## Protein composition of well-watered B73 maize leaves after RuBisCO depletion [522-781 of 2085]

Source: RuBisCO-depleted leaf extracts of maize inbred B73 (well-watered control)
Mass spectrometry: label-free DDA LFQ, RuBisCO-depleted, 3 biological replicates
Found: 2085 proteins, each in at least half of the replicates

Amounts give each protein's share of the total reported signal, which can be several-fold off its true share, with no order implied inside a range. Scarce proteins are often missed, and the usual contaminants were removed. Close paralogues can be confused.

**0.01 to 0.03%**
A0A1D6E958 Protease Do-like 8 chloroplastic
A0A1D6EPY9 Alpha/beta-Hydrolases superfamily protein
A0A1D6ESW5 Pyruvate dehydrogenase E1 component subunit beta
A0A1D6FQ36 Guanosine nucleotide diphosphate dissociation inhibitor
A0A1D6H8U5 3-oxoacyl-[acyl-carrier-protein] reductase chloroplastic
A0A1D6HFD3 Tripeptidyl-peptidase 2
A0A1D6HV45 Coatomer subunit gamma
A0A1D6IHP1 ARM repeat superfamily protein
A0A1D6IKK3 PLASMODESMATA CALLOSE-BINDING PROTEIN 5
A0A1D6J4Q8 Translation elongation factor EF1A/initiation factor IF2gamma family protein
A0A1D6KFZ0 Sulfurtransferase
A0A1D6KWK0 60S ribosomal protein L24-2
A0A1D6L3U6 Aluminum induced protein with YGL and LRDR motifs
A0A1D6LHB1 Dirigent protein
A0A1D6LY77 60S ribosomal protein L23a-1
A0A1D6MDL1 40S ribosomal protein S12
A0A1D6MLR1 Ribosomal protein L26
A0A1D6MQ88 26S proteasome non-ATPase regulatory subunit 14-like protein
A0A1D6N0J3 Thioredoxin Y1 chloroplastic
A0A1D6NYF1 Restorer of fertility2
A0A1D6PEU0 ATP-dependent Clp protease ATP-binding subunit CLPT1 chloroplastic
A0A1D6QDB3 Chaperonin10
A0A1D6QQ59 KH domain-containing protein
A0A1X7YHE3 Uncharacterized protein
ABP1 Auxin-binding protein 1 [P13689]
B4F840 Putative aldo-keto reductase 4
B4F8L9 Vacuolar protein sorting-associated protein 32 homolog 1
B4F8P4 Anthranilate synthase alpha subunit 2 chloroplastic
B4F9G1 Aspartate aminotransferase
B4FA27 Alpha-galactosidase
B4FAJ9 Subtilisin-like serine endopeptidase family protein
B4FAK2 Shikimate dehydrogenase1
B4FBC8 Peroxidase
B4FDT0 40S ribosomal protein S20-1
B4FE30 10 kDa chaperonin
B4FH88 Bifunctional protein FolD 2
B4FIH9 Xylose isomerase
B4FL64 Ribosomal protein L19
B4FLC0 V-type proton ATPase subunit F
B4FMD3 40S ribosomal protein S23-2
B4FMP6 NAD(P)-linked oxidoreductase superfamily protein
B4FMY6 V-type proton ATPase subunit C
B4FNC9 Small ubiquitin-related modifier
B4FR03 Nucleic acid-binding OB-fold-like protein
B4FTR5 NAD(P)-binding domain-containing protein
B4FU88 Peroxidase
B4FVB1 Actin-7
B4FVD5 V-type proton ATPase subunit E3
B4FYX0 Transcription factor Pur-alpha 1
B4G004 Beta-glucosidase 44
B4G195 Glutamate-oxaloacetate transaminase5
B4G1P1 Glutamine synthetase
B6SMQ5 Triose phosphate isomerase5
B6SRJ3 40S ribosomal protein S30
B6SUH9 PsbP domain-containing protein 3 chloroplastic
B6SX73 60S ribosomal protein L35-1
B6SZN2 ATP-dependent Clp protease ATP-binding subunit CLPT1 chloroplastic
B6T872 60S ribosomal protein L32
B6TBM1 Alpha-soluble NSF attachment protein 2
B6TBW2 ATP synthase delta chain
B6TDF8 Glyceraldehyde-3-phosphate dehydrogenase
B6TJM1 Isocitrate dehydrogenase
B6TL91 FAM10 family protein
B6TNC0 Ankyrin repeat domain-containing protein 2A
B6TNV8 Shikimate kinase family protein
B6TQ08 Actin-1
B7ZWY9 Citrate synthase
B8A0V4 Beta-galactosidase
B8A2B0 Aspartic proteinase A1
BX6 DIBOA-glucoside dioxygenase BX6 [Q84TC2]
C0HDZ6 Actin-7
C0P2E2 60S ribosomal protein L21-1
C0P2Q1 Pirin-like protein 2
C0P455 60S ribosomal protein L4-1
C0P558 UBP1-associated protein 2C
C0P848 Formate dehydrogenase, mitochondrial
C0PD84 Aspartyl protease AED1
C0PDA6 Fumarate hydratase 1 mitochondrial
C0PK59 60S ribosomal protein L11
C2 Chalcone synthase C2 [P24825]
C4J4B7 Rhodanese/Cell cycle control phosphatase superfamily protein
cc3 Cysteine proteinase inhibitor [Q4FZ53]
CCP1 Cysteine proteinase 1 [Q10716]
GLU1 4-hydroxy-7-methoxy-3-oxo-3,4-dihydro-2H-1,4-benzoxazin-2-yl glucoside beta-D-glucosidase 1, chloroplastic [P49235]
GSTF8_2 Glutathione S-transferase [Q9FQC7]
H3C2 Histone H3.2 [P69246]
H4/H4C7 Histone H4.3 [Q41811]
hsbp1 Heat shock factor-binding protein 1 [Q8RUA7]
HSP90-2 HSP protein [C3UZ63]
K7TQJ7 Eukaryotic translation initiation factor isoform 4G-2
K7TY03 Alanine--tRNA ligase
K7U4C2 Uncharacterized protein
K7UDG5 Proline--tRNA ligase cytoplasmic
LOC100191178 GDSL esterase/lipase [B4F7W6]
LOC100191512 Acyltransferase [B4F922]
LOC100192106 Patellin-1 [B4FBC9]
LOC100192603 Peroxidase [B4FUT1]
LOC100192835 60S ribosomal protein L14-1 [B4FCU1]
LOC100193006 Acyl carrier protein [B4FDG2]
LOC100193714 Universal stress family protein [C0HGH7]
LOC100272844 Glutathione peroxidase [C0P3R8]
LOC100273146 ABC transporter I family member 6 chloroplastic [B4FT76]
LOC100273295 Plasma membrane-associated cation-binding protein 1 [B4FUC4]
LOC100274420 Seed gene 3 [B4G0V9]
LOC100275878 Thylakoid soluble phosphoprotein TSP9 [B6T0F9]
LOC100275940 Nucleic acid-binding OB-fold-like protein [B6T1R4]
LOC100276652 Photosystem II 5 kDa protein, chloroplastic [B4G1A1]
LOC100276924 Metallo-hydrolase/oxidoreductase superfamily protein [B4FK45]
LOC100277183 AT5g02160-like protein [B6TQK0]
LOC100277436 YCF37-like protein [C4J3Q4]
LOC100279270 Long chain acyl-CoA synthetase 1 [B7ZX64]
LOC100279424 GLABRA2 expression modulator [B7ZY29]
LOC100280577 40S ribosomal protein S24 [B6SIX3]
LOC100280585 Guanine nucleotide-binding protein beta subunit-like protein [B6SJ21]
LOC100281026 Acyl carrier protein [B4FV78]
LOC100281348 Plastid-specific 30S ribosomal protein 2 [B6SUJ3]
LOC100281366 Violaxanthin de-epoxidase1 [B6SUQ7]
LOC100281836 HDDC2 protein [B6SZF6]
LOC100281854 NAD(P)H-dependent oxidoreductase [B6SZK3]
LOC100282070 BolA-like protein [B6SIB6]
LOC100282189 Thioredoxin-like protein CDSP32 chloroplastic [B4FTP2]
LOC100282254 60S ribosomal protein L13 [B6T5F2]
LOC100282470 26S proteasome non-ATPase regulatory subunit 8 homolog A [B4FR70]
LOC100282519 Saposin B domain-containing protein [C0PNI3]
LOC100282634 Rhodanese-like domain containing protein [B6SR15]
LOC100282762 DNA repair protein RAD23 [B6TB61]
LOC100282910 Threonine endopeptidase [B6TCN7]
LOC100282986 Multiple organellar RNA editing factor 8 chloroplastic/mitochondrial [K7WGQ3]
LOC100283201 Minor allergen Alt a 7 [B6TFN1]
LOC100283555 Proline--tRNA ligase chloroplastic/mitochondrial [A0A1D6HSW9]
LOC100283964 Malonyl CoA-acyl carrier protein transacylase [B6TNM0]
LOC100284080 Aldolase-type TIM barrel family protein [B4FRC9]
LOC100284180 40S ribosomal protein S24 [C0PNT2]
LOC100284385 Thioredoxin M-type [B4FV29]
LOC100284546 Macrophage migration inhibitory factor [B6TUZ6]
LOC100284630 Copper-transporting ATPase PAA1 [B6TVS8]
LOC100284721 3-N-debenzoyl-2-deoxytaxol N-benzoyltransferase [B4G1P9]
LOC100285351 mitochondrial import inner membrane translocase subunit TIM13 [B4FYN0]
LOC100286357 60S ribosomal protein L27a-3 [B4G0Z5]
LOC100382120 Monodehydroascorbate reductase 1 peroxisomal [C0P4M0]
LOC100382672 Protein THYLAKOID FORMATION 1 chloroplastic [C0P9Q2]
LOC100384405 Inositol-1-monophosphatase [K7URV3]
LOC100501088 Lipase-like [C0PBS1]
LOC100857032 Cold shock protein 2 [C0PLI2]
LOC103625946 Tsr2248 protein [A0A1D6GJ62]
LOC103630457 GroES-like zinc-binding alcohol dehydrogenase family protein [A0A1D6JJP0]
LOC103632122 Chloroplast stem-loop binding protein of 41 kDa a chloroplastic [A0A1R3QF47]
LOC103633263 O-Glycosyl hydrolase family 17 protein [A0A1D6IE38]
LOC103635254 Peroxidase [K7VCN5]
LOC103646784 Natterin-4 [A0A1D6EEX1]
LOC103650536 DUF538 family protein [A0A1D6MWZ7]
LOC103653165 Ferredoxin [B6SP61]
LOC103653993 Outer envelope membrane protein 7 [B6SLM7]
LOC541901 Isopentenyl pyrophosphate isomerase1 [Q71RX2]
LOC541946 Glycine cleavage system P protein [K7TIN2]
LOC542163 Putative inactive linolenate hydroperoxide lyase [B4G010]
LOC542525 Chitinase chem5 [B4G1T3]
LOC542631 Glutathione S-transferase GSTU6 [B6TL20]
OPR7 12-oxo-phytodienoic acid reductase7 [Q49HD8]
Orphan136 Orphans transcription factor [B4FW31]
Os12g0615400 2-methyl-6-phytyl-1,4-hydroquinone methyltransferase 2, chloroplastic [C0P7R2]
P19656 Non-specific lipid-transfer protein
pcr1 NADPH-protochlorophyllide oxidoreductase [A0A1D6DT56]
PDIL2-1 Protein disulfide isomerase6 [Q5EUD7]
PDS1 15-cis-phytoene desaturase, chloroplastic/chromoplastic [P49086]
PIP1-2/PIP1-3 Aquaporin PIP1-2 [Q9XF59]
pis7 Protease inhibitor [Q42420]
psbA Photosystem II protein D1 [P48183]
Q9ZT66 Endo-1,3;1,4-beta-D-glucanase
rps19-A Small ribosomal subunit protein uS19c [P06588]
rps2 Small ribosomal subunit protein uS2c [P16037]
RPS28 Small ribosomal subunit protein eS28 [P46302]
rps3 Small ribosomal subunit protein uS3c [P06586]
SH-1 Sucrose synthase 1 [P04712]
TPT Triose phosphate/phosphate translocator, chloroplastic [P49133]
ycf54 Ycf54-like protein [B4FED9]
ZBP14 14 kDa zinc-binding protein [P42856]
ZEAMMB73_Zm00001d002451 Hydrogen peroxide-induced 1 [B4FQG0]
ZEAMMB73_Zm00001d003379 Major latex protein 22 [Q19VG6]
ZEAMMB73_Zm00001d003566 26S proteasome non-ATPase regulatory subunit 11-like protein [A0A1D6E9U0]
ZEAMMB73_Zm00001d004354 CBS domain-containing protein CBSX1 chloroplastic [A0A1D6EEX6]
ZEAMMB73_Zm00001d004960 2-isopropylmalate synthase 1 chloroplastic [C4J3S6]
ZEAMMB73_Zm00001d005346 Aldo-keto reductase/ oxidoreductase [A0A1D6ELX1]
ZEAMMB73_Zm00001d005818 Aldehyde dehydrogenase family 7 member B4 [C0PHD8]
ZEAMMB73_Zm00001d006010 Induced stolen tip protein TUB8 [A0A1D6ES25]
ZEAMMB73_Zm00001d007319 Subtilisin-like serine endopeptidase family protein [C0PHQ7]
ZEAMMB73_Zm00001d008209 Peptidyl-prolyl cis-trans isomerase [A0A1D6FAW5]
ZEAMMB73_Zm00001d009127 ATP-citrate synthase beta chain protein 2 [A0A1D6FHT8]
ZEAMMB73_Zm00001d009182 Enoyl-CoA hydratase1 [A0A1D6FI32]
ZEAMMB73_Zm00001d009567 Fasciclin-like arabinogalactan protein 7 [K7VT58]
ZEAMMB73_Zm00001d009740 Plasminogen activator inhibitor 1 RNA-binding protein [K7UTW6]
ZEAMMB73_Zm00001d009774 Nucleoside diphosphate kinase [C0PBY7]
ZEAMMB73_Zm00001d009967 UDP-sulfoquinovose synthase chloroplastic [C4JAX7]
ZEAMMB73_Zm00001d010179 Putative subtilase family protein [A0A1D6FPN2]
ZEAMMB73_Zm00001d011079 Subtilisin-chymotrypsin inhibitor-2A [B6U463]
ZEAMMB73_Zm00001d012378 SOUL heme-binding family protein [B4G0H7]
ZEAMMB73_Zm00001d013223 Retrovirus-related Pol polyprotein LINE-1 [A0A1D6GGL9]
ZEAMMB73_Zm00001d013277 Retrovirus-related Pol polyprotein LINE-1 [A0A1D6GHI2]
ZEAMMB73_Zm00001d013737 Serpin-Z1 [A0A1D6GLS4]
ZEAMMB73_Zm00001d014093 3-ketoacyl-CoA thiolase 2 peroxisomal [C0P820]
ZEAMMB73_Zm00001d014192 ACT domain-containing protein ACR11 [A0A1D6GQZ1]
ZEAMMB73_Zm00001d014341 Peroxidase [B4FKV6]
ZEAMMB73_Zm00001d014816 Senescence-associated protein DIN1 [B6U016]
ZEAMMB73_Zm00001d015134 Putative ATP synthase 24 kDa subunit mitochondrial [B4FGL3]
ZEAMMB73_Zm00001d015204 50S ribosomal protein L3-1 chloroplastic [B4G1J8]
ZEAMMB73_Zm00001d015956 NAD(P)-binding Rossmann-fold superfamily protein [B4G1Y5]
ZEAMMB73_Zm00001d015976 Putative lactoylglutathione lyase chloroplastic [A0A1D6H4U6]
ZEAMMB73_Zm00001d016248 Citrate synthase [A0A1D6H6F1]
ZEAMMB73_Zm00001d016802 L-ascorbate peroxidase S chloroplastic/mitochondrial [A0A1D6HAE3]
ZEAMMB73_Zm00001d016826 Proline-rich family protein [A0A1D6HAL5]
ZEAMMB73_Zm00001d017401 Hsp70-Hsp90 organizing protein 3 [A0A1D6HEP1]
ZEAMMB73_Zm00001d018468 Formaldehyde dehydrogenase homolog1 [A0A1D6HP90]
ZEAMMB73_Zm00001d018535 Brick1 [A0A1D6HQ77]
ZEAMMB73_Zm00001d020108 Glucose-6-phosphate 1-epimerase [B8A1H0]
ZEAMMB73_Zm00001d020808 Peroxidase [C0HEE6]
ZEAMMB73_Zm00001d021721 V-type proton ATPase subunit H [A0A1D6IEH7]
ZEAMMB73_Zm00001d021784 Chlorophyll a-b binding protein, chloroplastic [A0A096QRW1]
ZEAMMB73_Zm00001d021999 Nuclear transport factor 2 (NTF2) family protein with RNA binding (RRM-RBD-RNP motifs) domain [A0A1D6IIC4]
ZEAMMB73_Zm00001d022025 WPP domain-containing protein 2 [A0A1D6IIL4]
ZEAMMB73_Zm00001d022457 Peroxidase [A0A1D6IMZ9]
ZEAMMB73_Zm00001d022469 Putative histone-arginine methyltransferase 1.4 [A0A1D6IN33]
ZEAMMB73_Zm00001d023376 Aluminum-induced protein homolog1 [C4J9Y2]
ZEAMMB73_Zm00001d023379 Pyruvate kinase [K7TM64]
ZEAMMB73_Zm00001d023516 Salt stress-induced protein [A0A1D6ITS1]
ZEAMMB73_Zm00001d023836 Lumazine-binding family protein [K7TJR8]
ZEAMMB73_Zm00001d023943 Coatomer subunit delta [A0A1D6IWX4]
ZEAMMB73_Zm00001d024635 Chaperone protein dnaJ A6 chloroplastic [A0A1D6J0T1]
ZEAMMB73_Zm00001d024886 Zinc finger (C3HC4-type RING finger) family protein [C4J5Y0]
ZEAMMB73_Zm00001d031344 Induced stolen tip protein TUB8 [B4FMB6]
ZEAMMB73_Zm00001d031556 AIR12 [A0A1D6KJM7]
ZEAMMB73_Zm00001d031621 5-methylthioadenosine/S-adenosylhomocysteine nucleosidase 2 [B4FNZ5]
ZEAMMB73_Zm00001d031825 ATP synthase subunit d, mitochondrial [B4FS99]
ZEAMMB73_Zm00001d031934 Chlorophyllase-1 [C0PCY5]
ZEAMMB73_Zm00001d032370 Co-chaperone protein SBA1 [C4JBB4]
ZEAMMB73_Zm00001d032615 Protein TIC110 chloroplastic [A0A1D6KSB0]
ZEAMMB73_Zm00001d034318 Obg-like ATPase 1 [C0PGN4]
ZEAMMB73_Zm00001d035737 D-glycerate 3-kinase chloroplastic [A0A1D6LI73]
ZEAMMB73_Zm00001d036480 Eukaryotic initiation factor4a [A0A0B4J303]
ZEAMMB73_Zm00001d036951 Glutathione transferase19 [A0A1D6LSN2]
ZEAMMB73_Zm00001d037180 Gibberellin receptor GID1L2 [A0A1D6LVE5]
ZEAMMB73_Zm00001d037384 Glycosyltransferase [A0A1D6LXE6]
ZEAMMB73_Zm00001d037573 USP family protein [A0A1D6LZ57]
ZEAMMB73_Zm00001d039770 Fasciclin-like arabinogalactan protein 11 [A0A1D6ML27]
ZEAMMB73_Zm00001d042783 DUF538 family protein [A0A1D6GK76]
ZEAMMB73_Zm00001d042867 Bowman-birk inhibitor1 [A0A1D6N760]
ZEAMMB73_Zm00001d043167 PsbP domain-containing protein 6 chloroplastic [A0A1D6N9E0]
ZEAMMB73_Zm00001d044606 Bifunctional monothiol glutaredoxin-S16 chloroplastic [B4FH10]
ZEAMMB73_Zm00001d046221 ATP/GTP-binding protein family [A0A1D6P1E1]
ZEAMMB73_Zm00001d047282 Protein SPIRAL1 [A0A1D6P8A0]
ZEAMMB73_Zm00001d047477 Nascent polypeptide-associated complex alpha subunit-like protein [A0A1D6PAA6]
ZEAMMB73_Zm00001d048021 Allene oxide synthase1 [C0P4G2]
ZEAMMB73_Zm00001d048856 Seryl-tRNA synthetase [A0A1D6PQL4]
ZEAMMB73_Zm00001d049230 SKP1-like protein 1A [B4FST4]
ZEAMMB73_Zm00001d049552 60S ribosomal protein L34-3 [B6UGU1]
ZEAMMB73_Zm00001d050810 2-hydroxy-3-oxopropionate reductase [K7UFU7]
ZEAMMB73_Zm00001d052684 O-methyltransferase ZRP4 [A0A1D6QIT0]
ZEAMMB73_Zm00001d053308 Uncharacterized protein [A0A1D6QNT3]
ZEAMMB73_Zm00001d054015 Peptidylprolyl isomerase [A0A1D6QUK7]
ZEAMMB73_Zm00001d054089 Putative TCP-1/cpn60 chaperonin family protein isoform 1 [K7UGR2]
Zlp Zeamatin [P33679]